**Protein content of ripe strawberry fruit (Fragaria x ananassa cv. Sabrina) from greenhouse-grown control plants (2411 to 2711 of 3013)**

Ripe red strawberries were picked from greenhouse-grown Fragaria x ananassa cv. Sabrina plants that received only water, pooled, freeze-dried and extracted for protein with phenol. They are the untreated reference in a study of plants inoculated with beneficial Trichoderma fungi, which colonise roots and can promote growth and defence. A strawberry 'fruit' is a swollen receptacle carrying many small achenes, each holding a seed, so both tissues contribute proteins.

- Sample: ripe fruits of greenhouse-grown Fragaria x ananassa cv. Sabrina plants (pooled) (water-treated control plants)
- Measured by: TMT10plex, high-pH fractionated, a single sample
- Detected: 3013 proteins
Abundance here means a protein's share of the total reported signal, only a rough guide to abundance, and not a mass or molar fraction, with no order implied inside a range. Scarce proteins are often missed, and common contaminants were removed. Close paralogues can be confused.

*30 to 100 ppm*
1002270881 (importin subunit alpha-1b) from Oryza sativa; 1009109278 (eukaryotic translation initiation factor 3 subunit D-like) from Ziziphus jujuba; 1009131161 (serine/threonine-protein phosphatase PP2A catalytic subunit) from Ziziphus jujuba; 1009136954 (flotillin-like protein 4) from Ziziphus jujuba; 1009156592 (UPF0160 protein) from Ziziphus jujuba; 1009161610 (probable galactinol--sucrose galactosyltransferase 2) from Ziziphus jujuba; 1012032858 (cell division cycle protein 48 homolog) from Arachis duranensis; 1021572488 (proteasome subunit beta type-2-B-like) from Arachis ipaensis; 1026773102 (hypothetical protein AXG93_3671s1210) from Marchantia polymorpha; 1040975097 (gamma-aminobutyrate transaminase 1, mitochondrial-like) from Malus domestica; 1102697829 (hypothetical protein TanjilG_10788) from Lupinus angustifolius; 1102698673 (hypothetical protein TanjilG_09554) from Lupinus angustifolius; 1102710249 (hypothetical protein TanjilG_16329) from Lupinus angustifolius; 1104656198 (granule-bound starch synthase 1, chloroplastic/amyloplastic isoform X1) from Vitis vinifera; 1109194816 (clustered mitochondria protein-like) from Ipomoea nil; 1109236440 (protein transport protein SEC13 homolog B-like) from Ipomoea nil; 1109287869 (calreticulin-3-like) from Ipomoea nil; 1109296955 (dolichyl-diphosphooligosaccharide--protein glycosyltransferase 48 kDa subunit-like) from Ipomoea nil; 1111073721 (fructose-bisphosphate aldolase 1, chloroplastic-like) from Nicotiana attenuata; 1111075629 (GTP-binding protein SAR1A-like) from Nicotiana attenuata.
1117343550 (valine--tRNA ligase, mitochondrial 1 isoform X1) from Lupinus angustifolius; 1117454298 (plant UBX domain-containing protein 8-like isoform X1) from Lupinus angustifolius; 1117490131 (conserved oligomeric Golgi complex subunit 8) from Lupinus angustifolius; 1130830820 (Adaptin_N domain-containing protein/Gamma-COP domain-containing protein) from Cephalotus follicularis; 1130835018 (SNase domain-containing protein/TUDOR domain-containing protein) from Cephalotus follicularis; 1130853613 (ketoacyl-synt domain-containing protein/MCM domain-containing protein/Ketoacyl-synt_C domain-containing protein) from Cephalotus follicularis; 1137173511 (Calreticulin/calnexin) from Corchorus olitorius; 1137211895 (Aminotransferase, class I/classII) from Corchorus olitorius; 1137212472 (Electron transfer flavoprotein, alpha subunit) from Corchorus capsularis; 1139759864 (hypothetical protein PRUPE_7G042400) from Prunus persica; 1139761952 (hypothetical protein PRUPE_7G166700) from Prunus persica; 1139762110 (hypothetical protein PRUPE_7G176000) from Prunus persica; 1139763453 (hypothetical protein PRUPE_7G253600) from Prunus persica; 1139765734 (hypothetical protein PRUPE_6G091700) from Prunus persica; 1139767157 (hypothetical protein PRUPE_6G167300) from Prunus persica; 1139767831 (hypothetical protein PRUPE_6G209200) from Prunus persica; 1139774658 (hypothetical protein PRUPE_5G220000) from Prunus persica; 1139788825 (hypothetical protein PRUPE_2G117100) from Prunus persica; 1139791836 (hypothetical protein PRUPE_2G292600) from Prunus persica; 1139800083 (hypothetical protein PRUPE_1G380600) from Prunus persica.
1139800321 (hypothetical protein PRUPE_1G395100) from Prunus persica; 1142637720 (P-loop containing nucleoside triphosphate hydrolase superfamily protein) from Zea mays; 1142665335 (Tubulin alpha-5 chain) from Zea mays; 1149803204 (putative endo-1,3(4)-beta-glucanase 2) from Aegilops tauschii; 1149837202 (clathrin interactor EPSIN 1 isoform X1) from Aegilops tauschii; 1150121264 (aldehyde dehydrogenase family 2 member B4, mitochondrial-like) from Cajanus cajan; 1150134104 (mannosylglycoprotein endo-beta-mannosidase-like isoform X1) from Cajanus cajan; 1162531001 (auxin transport protein BIG) from Prunus persica; 1162551709 (nuclear-pore anchor isoform X1) from Prunus persica; 1162557196 (uncharacterized protein LOC18777913) from Prunus persica; 1173154342 (60S ribosomal protein L32-1-like, partial) from Amborella trichopoda; 1175850286 (elongation factor 1-gamma 2-like) from Phalaenopsis equestris; 1175871464 (U5 small nuclear ribonucleoprotein 40 kDa protein) from Phalaenopsis equestris; 1188501417 (heat shock transcription factor protein 1) from Fragaria x; 1201305516 (Malic oxidoreductase) from Macleaya cordata; 1201307519 (Ubiquitin domain) from Macleaya cordata; 1204883245 (acyl-coenzyme A thioesterase 9, mitochondrial) from Herrania umbratica; 1204888265 (UDP-glucuronate 4-epimerase 1) from Herrania umbratica; 1204914627 (oxysterol-binding protein-related protein 3A-like) from Herrania umbratica; 1204927651 (ABC transporter G family member 39-like isoform X1) from Herrania umbratica.
1204928578 (cytochrome P450 98A2) from Herrania umbratica; 1208524062 (hypothetical protein CDL15_Pgr002787) from Punica granatum; 1216278194 (adenylosuccinate synthetase 2, chloroplastic) from Manihot esculenta; 1216291665 (spermidine synthase) from Manihot esculenta; 1216294545 (uncharacterized protein At1g03900-like) from Manihot esculenta; 1216974128 (putative 12-oxophytodienoate reductase 11 isoform X1) from Hevea brasiliensis; 1216999901 (coatomer subunit gamma-2-like isoform X1) from Hevea brasiliensis; 1217032768 (peptide deformylase 1A, chloroplastic) from Hevea brasiliensis; 1217036904 (beta-galactosidase 10) from Hevea brasiliensis; 1219089309 (peroxisomal fatty acid beta-oxidation multifunctional protein MFP2-like) from Chenopodium quinoa; 1220037035 (putative 3,4-dihydroxy-2-butanone kinase isoform X1) from Prunus avium; 1220040239 (acetyl-CoA acetyltransferase, cytosolic 1) from Prunus avium; 1220047571 (carbonic anhydrase 2-like isoform X1) from Prunus avium; 1220048888 (E3 ubiquitin-protein ligase UPL3) from Prunus avium; 1220064223 (eukaryotic translation initiation factor 3 subunit B-like) from Prunus avium; 1220064566 (endoglucanase 6) from Prunus avium; 1220065901 (NADP-dependent malic enzyme isoform X1) from Prunus avium; 1220068392 (probable xyloglucan 6-xylosyltransferase 5) from Prunus avium; 1220069231 (transmembrane 9 superfamily member 8) from Prunus avium; 1220074012 (110 kDa U5 small nuclear ribonucleoprotein component CLO) from Prunus avium.
1220088286 (NADH dehydrogenase [ubiquinone] iron-sulfur protein 1, mitochondrial) from Prunus avium; 1220089506 (proteasome subunit alpha type-1-B-like) from Prunus avium; 1220090568 (phosphoenolpyruvate carboxykinase (ATP)-like) from Prunus avium; 1220096452 (plastid-lipid-associated protein 6, chloroplastic) from Prunus avium; 1227923584 (nicotinate phosphoribosyltransferase 2) from Carica papaya; 1227924769 (dynamin-related protein 1E) from Carica papaya; 1227947165 (guanine nucleotide-binding protein subunit beta-like protein) from Carica papaya; 1228790870 (beta-galactosidase 10-like) from Helianthus annuus; 1229751034 (eukaryotic translation initiation factor-like) from Momordica charantia; 1229754501 (heat shock 70 kDa protein 15-like) from Momordica charantia; 1229774619 (ras-related protein RABA1f-like) from Momordica charantia; 1229795341 (pyruvate dehydrogenase E1 component subunit alpha-1, mitochondrial) from Momordica charantia; 123601 (Heat shock 70 kDa protein); 1245774058 from Prunus sogdiana; 1249806920 (ADP-ribosylation factor 1-like) from Brassica napus; 1269866068 (beta-adaptin-like protein B isoform X1) from Durio zibethinus; 1269919804 (uncharacterized protein LOC111314562) from Durio zibethinus; 1269943879 (ruBisCO large subunit-binding protein subunit beta, chloroplastic-like) from Durio zibethinus; 1270991589 (putative mediator of RNA polymerase II transcription subunit 37e) from Capsicum baccatum; 1271041436 (Phospholipase SGR2) from Capsicum baccatum.
1271189364 (TPR repeat-containing thioredoxin TDX) from Capsicum chinense; 1271191459 (Ubiquitin fusion degradation protein 1 -like protein) from Capsicum chinense; 1273154099 (hypothetical protein AQUCO_03400025v1) from Aquilegia coerulea; 1273162474 (hypothetical protein AQUCO_01700069v1) from Aquilegia coerulea; 1273171774 (hypothetical protein AQUCO_00900231v1) from Aquilegia coerulea; 1273183386 (hypothetical protein AQUCO_00100522v1) from Aquilegia coerulea; 1276232721 (Aldehyde dehydrogenase) from Handroanthus impetiginosus; 1276260826 (Succinate dehydrogenase, Fe-S protein subunit) from Handroanthus impetiginosus; 1278993363 (glyoxysomal fatty acid beta-oxidation multifunctional protein MFP-a-like isoform X1) from Olea europaea; 1279765823 (villin-3-like) from Cucurbita moschata; 1279789514 (serine/threonine-protein kinase SRK2I-like isoform X1) from Cucurbita moschata; 1293598024 (Adenylate kinase A) from Apostasia shenzhenica; 1293602005 (KH domain-containing protein) from Apostasia shenzhenica; 1305256323 (hypothetical protein CRG98_010478) from Punica granatum; 1315942001 (hypothetical protein CUMW_241100) from Citrus unshiu; 1315946789 (hypothetical protein CUMW_205450) from Citrus unshiu; 1315949593 (hypothetical protein CUMW_185060) from Citrus unshiu; 1322391706 (hypothetical protein LSAT_4X43461) from Lactuca sativa; 1334306322 (hypothetical protein POPTR_009G144300) from Populus trichocarpa; 1335196899 (heat shock cognate 70 kDa protein 2-like, partial) from Trifolium pratense.
1335217235 (carotenoid 9,10(9',10')-cleavage dioxygenase 1-like protein, partial) from Trifolium pratense; 1335513802 (Chain A, Nerol dehydrogenase); 1338411649 (Cysteine desulfurase IscS) from Parasponia andersonii; 1338466307 (TspO/MBR-related protein) from Trema orientale; 1338476333 (ATP-citrate synthase) from Trema orientale; 1344017731 (importin subunit alpha-4-like isoform X1) from Quercus suber; 1344070777 (luminal-binding protein 5-like isoform X1) from Quercus suber; 1344099181 (hypothetical protein GOBAR_DD29201) from Gossypium barbadense; 1344124176 (hypothetical protein GOBAR_DD06196) from Gossypium barbadense; 1347718307 (hypothetical protein GOBAR_AA05863) from Gossypium barbadense; 1350193279 (monodehydroascorbate reductase isoform X3) from Morus notabilis; 1350320038 (L-ascorbate oxidase homolog isoform X1) from Eutrema salsugineum; 1353902344 (hypothetical protein Pyn_33543) from Prunus yedoensis; 1358142303 (putative peptidase S59, nucleoporin) from Rosa chinensis; 1358142333 (putative inositol-polyphosphate multikinase) from Rosa chinensis; 1358142774 (putative WTAP/Mum2 family protein) from Rosa chinensis; 1358143216 (putative transferase, protein kinase RLK-Pelle-RLCK-XII-1 family) from Rosa chinensis; 1358143338 (putative UBX domain-containing protein 2/7) from Rosa chinensis; 1358143934 (putative 3-deoxy-7-phosphoheptulonate synthase) from Rosa chinensis; 1358144280 (putative GDP dissociation inhibitor, FAD/NAD(P)-binding domain-containing protein) from Rosa chinensis.
1358145287 (putative protein-serine/threonine phosphatase) from Rosa chinensis; 1358147278 (putative protein kinase CAMK-OST1L family) from Rosa chinensis; 1358147671 (putative adenylosuccinate synthase) from Rosa chinensis; 1358149031 (hypothetical protein RchiOBHm_Chr6g0262171) from Rosa chinensis; 1358150793 (putative sugar phosphate transporter domain-containing protein) from Rosa chinensis; 1358154950 (putative ribosomal protein 50S-L18Ae/60S-L20/60S-L18A) from Rosa chinensis; 1358155968 (putative sulfurtransferase) from Rosa chinensis; 1358156359 (putative asparagine--tRNA ligase) from Rosa chinensis; 1358156899 (putative transcription factor NAM family) from Rosa chinensis; 1358158490 (putative translocation protein Sec62) from Rosa chinensis; 1358162030 (putative deacetoxyvindoline 4-hydroxylase) from Rosa chinensis; 1358165637 (putative sieve element occlusion) from Rosa chinensis; 1358166649 (putative ANTH domain-containing protein) from Rosa chinensis; 1358167339 (putative rlpA-like protein, double-psi beta-barrel) from Rosa chinensis; 1358167463 (putative guanine deaminase) from Rosa chinensis; 1358167752 (putative FERM/acyl-CoA-binding protein, 3-helical bundle) from Rosa chinensis; 1358169348 (putative ribosomal protein L12 family) from Rosa chinensis; 1358172002 (putative transcription factor WD40-like family) from Rosa chinensis; 1358172509 (putative cinnamyl-alcohol dehydrogenase) from Rosa chinensis; 1358172517 (putative tubulin-tyrosine ligase/Tubulin polyglutamylase, leucine-rich repeat domain, L) from Rosa chinensis.
1358173449 (putative transcription factor WD40-like family) from Rosa chinensis; 1358174541 (putative UDP-glucuronate decarboxylase) from Rosa chinensis; 1358175277 (putative strictosidine synthase transcription factor WD40-like family) from Rosa chinensis; 1358177928 (putative RNA helicase) from Rosa chinensis; 1358180645 (putative anticodon-binding, Brix domain-containing protein) from Rosa chinensis; 1358181653 (putative ubiquinone biosynthesis protein COQ9) from Rosa chinensis; 1358185198 (putative NADPH:quinone reductase) from Rosa chinensis; 1358185898 (putative TAP42-like protein) from Rosa chinensis; 1358185910 (putative Clp protease, ATP-binding subunit ClpX, chaperonin ClpB) from Rosa chinensis; 1358186261 (putative H(+)-transporting two-sector ATPase) from Rosa chinensis; 1360872338 (60S ribosomal L3 isoform B) from Micractinium conductrix; 1365932329 (BAG family molecular chaperone regulator 7) from Rosa chinensis; 1365934933 (protein TPR2-like) from Rosa chinensis; 1365937448 (diphosphomevalonate decarboxylase MVD2, peroxisomal) from Rosa chinensis; 1365941114 (hydroxyacylglutathione hydrolase cytoplasmic isoform X1) from Rosa chinensis; 1365944366 (malate dehydrogenase) from Rosa chinensis; 1365944678 (quinone oxidoreductase PIG3-like) from Rosa chinensis; 1365944863 (uric acid degradation bifunctional protein TTL isoform X1) from Rosa chinensis; 1365944995 (CCR4-NOT transcription complex subunit 1 isoform X1) from Rosa chinensis; 1365952855 (uncharacterized protein LOC112182686) from Rosa chinensis.
1365960272 (glucuronokinase 1-like) from Rosa chinensis; 1365961332 (probable 3-hydroxyisobutyrate dehydrogenase-like 1, mitochondrial) from Rosa chinensis; 1365961559 (indole-3-glycerol phosphate synthase, chloroplastic-like) from Rosa chinensis; 1365961871 (nudix hydrolase 3 isoform X1) from Rosa chinensis; 1365963619 (probable methyltransferase PMT26 isoform X1) from Rosa chinensis; 1365964463 (3-hydroxyisobutyryl-CoA hydrolase-like protein 5 isoform X1) from Rosa chinensis; 1365965333 (monothiol glutaredoxin-S15, mitochondrial) from Rosa chinensis; 1365965730 (alpha-mannosidase At3g26720-like isoform X1) from Rosa chinensis; 1365966396 (peptidyl-prolyl cis-trans isomerase CYP38, chloroplastic-like) from Rosa chinensis; 1365966554 (D-glycerate 3-kinase, chloroplastic) from Rosa chinensis; 1365975211 (15.7 kDa heat shock protein, peroxisomal) from Rosa chinensis; 1365978124 (THO complex subunit 4D-like) from Rosa chinensis; 1365978719 (importin subunit alpha-9) from Rosa chinensis; 1365979414 (protein IQ-DOMAIN 1) from Rosa chinensis; 1365979680 (probable nucleolar protein 5-2) from Rosa chinensis; 1365980083 (pto-interacting protein 1) from Rosa chinensis; 1365984521 (BEL1-like homeodomain protein 1) from Rosa chinensis; 1365984603 (ERBB-3 BINDING PROTEIN 1 isoform X1) from Rosa chinensis; 1365985276 (fumarylacetoacetase-like) from Rosa chinensis; 1365987456 (uncharacterized protein LOC112196287 isoform X1) from Rosa chinensis.
1365988090 (selenoprotein F) from Rosa chinensis; 1365989253 (uncharacterized protein LOC112196926) from Rosa chinensis; 1365989439 (huntingtin-interacting protein K) from Rosa chinensis; 1365989748 (uncharacterized protein LOC112197081 isoform X1) from Rosa chinensis; 1365993323 (15-cis-phytoene desaturase, chloroplastic/chromoplastic) from Rosa chinensis; 1366001087 (uncharacterized protein LOC112202100) from Rosa chinensis; 1366002325 (protein TIC110, chloroplastic) from Rosa chinensis; 1366002341 (serine/threonine-protein phosphatase 6 regulatory subunit 3-like isoform X1) from Rosa chinensis; 1366004721 (poly) from Rosa chinensis; 1366007699 (uncharacterized protein LOC112164901) from Rosa chinensis; 1366010805 (40S ribosomal protein S26-3-like) from Rosa chinensis; 1366019858 (prolyl endopeptidase isoform X1) from Rosa chinensis; 1366020372 (far upstream element-binding protein 2-like) from Rosa chinensis; 1366021945 (UDP-sulfoquinovose synthase, chloroplastic) from Rosa chinensis; 1366022070 (ABC transporter E family member 2) from Rosa chinensis; 1366026816 (isocitrate dehydrogenase) from Rosa chinensis; 1366028004 (beta-glucosidase 42 isoform X1) from Rosa chinensis; 1366032616 (60S ribosomal protein L17-2) from Rosa chinensis; 1366038616 (structural maintenance of chromosomes protein 3-like) from Rosa chinensis; 1366039110 (DExH-box ATP-dependent RNA helicase DExH12-like) from Rosa chinensis.
1366042454 (3-isopropylmalate dehydratase small subunit 3-like) from Rosa chinensis; 1366042711 (uncharacterized protein LOC112177709) from Rosa chinensis; 1366045292 (isoamylase 3, chloroplastic isoform X1) from Rosa chinensis; 1371494657 (hypothetical protein CEY00_Acc28380) from Actinidia chinensis; 1371511746 (malate dehydrogenase) from Actinidia chinensis; 1371523301 (12-oxophytodienoate reductase 2, N-terminally processed like) from Actinidia chinensis; 1371533041 (ABC transporter F family member 4 like, partial) from Actinidia chinensis; 1373955123 (glyceraldehyde-3-phosphate dehydrogenase, cytosolic-like) from Physcomitrella patens; 1375850164 (plastidic ATP/ADP-transporter isoform X1) from Populus trichocarpa; 1375851811 (elongation factor 1-gamma) from Populus trichocarpa; 1375856987 (malate dehydrogenase, chloroplastic) from Populus trichocarpa; 1375887485 (putative MO25-like protein At5g47540) from Populus trichocarpa; 1375905094 (NEDD8-activating enzyme E1 regulatory subunit AXR1) from Populus trichocarpa; 1387786178 (aldehyde/histidinol dehydrogenase) from Artemisia annua; 1389785354 (tripeptidyl-peptidase 2 isoform X1) from Cynara cardunculus; 1389800561 (2-oxoglutarate dehydrogenase, mitochondrial-like) from Cynara cardunculus; 1389828324 (1-aminocyclopropane-1-carboxylate oxidase 1-like) from Cynara cardunculus; 1408184341 (hypothetical protein DM860_011715) from Cuscuta australis; 1408193162 (hypothetical protein DM860_006815) from Cuscuta australis; 1418094729 (elongation factor 1-alpha, partial) from Peltophorum dubium.
1431554138 (uncharacterized protein LOC112789471) from Arachis hypogaea; 1431665460 (protein TRANSPARENT TESTA GLABRA 1-like, partial) from Arachis hypogaea; 1445375553 (40S ribosomal protein S6) from Mucuna pruriens; 1445403123 (Protein STRICTOSIDINE SYNTHASE-LIKE 3, partial) from Mucuna pruriens; 1445416350 (Organellar oligopeptidase A, chloroplastic/mitochondrial, partial) from Mucuna pruriens; 1448269898 (plectin/S10 domain-containing protein isoform X1) from Glycine max; 1471982833 (putative thioredoxin-disulfide reductase) from Medicago truncatula; 1472009873 (putative ATP synthase, F0 complex, subunit D) from Medicago truncatula; 1476402169 (hypothetical protein BRARA_B00076) from Brassica rapa; 1484719844 (pleiotropic drug resistance protein 2-like) from Papaver somniferum; 1484720678 (clathrin heavy chain 1) from Papaver somniferum; 1516521240 (unnamed protein product) from Brassica rapa; 1516527544 (unnamed protein product) from Brassica rapa; 1516530494 (unnamed protein product) from Brassica rapa; 1516538115 (unnamed protein product) from Brassica rapa; 1516567366 (unnamed protein product) from Brassica oleracea; 1516598386 (unnamed protein product) from Brassica oleracea; 1527484242 (DNA replication licensing factor MCM2-like) from Coffea arabica; 1527522425 (heat shock cognate 70 kDa protein-like) from Coffea arabica; 1527564218 (ketol-acid reductoisomerase, chloroplastic-like) from Coffea arabica.
1527605147 (probable 6-phosphogluconolactonase 4, chloroplastic isoform X1) from Coffea arabica; 1531841877 (beta-fructofuranosidase, insoluble isoenzyme CWINV1) from Coffea eugenioides; 20455195 (Pectinesterase); 255576540 (pyruvate kinase 1, cytosolic) from Ricinus communis; 2827753 (Tubulin beta-1 chain); 296439677 (Probable bifunctional methylthioribulose-1-phosphate dehydratase/enolase-phosphatase E1); 332191551 (Translation elongation factor EF1A/initiation factor IF2gamma family protein) from Arabidopsis thaliana; 550544402 (Chain B, Fra A 3 Allergen); 566148157 (2-C-methyl-D-erythritol 2,4-cyclodiphosphate synthase, chloroplastic) from Populus trichocarpa; 566205931 (calmodulin) from Populus trichocarpa; 571439125 (glutathione reductase, cytosolic) from Glycine max; 586750760 (enolase) from Amborella trichopoda; 595805475 (codeine O-demethylase) from Prunus persica; 596050107 (NAD-dependent malic enzyme 62 kDa isoform, mitochondrial) from Prunus persica; 672203026 (dnaJ homolog subfamily B member 1-like) from Phoenix dactylifera; 703081704 (small nuclear ribonucleoprotein-associated proteins B and B') from Morus notabilis; 721678876 (ubiquitin-activating enzyme E1 2) from Brachypodium distachyon; 727574966 (probable phosphoglucomutase, cytoplasmic 1) from Camelina sativa; 729385643 (dihydrolipoyl dehydrogenase 2, chloroplastic-like) from Tarenaya hassleriana; 731313904 (imidazole glycerol phosphate synthase hisHF, chloroplastic isoform X1) from Beta vulgaris.
731314898 (sugar transporter ERD6-like 6) from Beta vulgaris; 731316028 (probable fructokinase-6, chloroplastic) from Beta vulgaris; 731385320 (oligouridylate-binding protein 1B isoform X1) from Vitis vinifera; 743758168 (serine/threonine-protein kinase HT1-like) from Elaeis guineensis; 743766941 (coatomer subunit beta-1-like) from Elaeis guineensis; 743823643 (prohibitin-3, mitochondrial-like) from Elaeis guineensis; 743882632 (serine--glyoxylate aminotransferase) from Elaeis guineensis; 747041841 (endoglucanase 8) from Sesamum indicum; 747046729 (ATP-dependent zinc metalloprotease FTSH, chloroplastic) from Sesamum indicum; 747066781 (succinate--CoA ligase) from Sesamum indicum; 75102743 (Carbamoyl-phosphate synthase large chain, chloroplastic); 75290374 (S-adenosylmethionine synthase 2); 75331870 (Protein disulfide isomerase-like 2-2); 802559890 (uncharacterized protein LOC105629288 isoform X1) from Jatropha curcas; 922340421 (S-adenosylmethionine synthase 3) from Medicago truncatula; 922370999 (bifunctional dTDP-4-dehydrorhamnose 3,5-epimerase/dTDP-4-dehydrorhamnose reductase) from Medicago truncatula; 922377798 (ADP,ATP carrier protein 1, mitochondrial) from Medicago truncatula; 923553628 (glutamate--tRNA ligase, cytoplasmic) from Brassica napus; 947105125 (hypothetical protein GLYMA_06G129600) from Glycine max; 947113812 (hypothetical protein GLYMA_04G086900) from Glycine max.
950991914 (aspartate aminotransferase P2, mitochondrial) from Vigna radiata.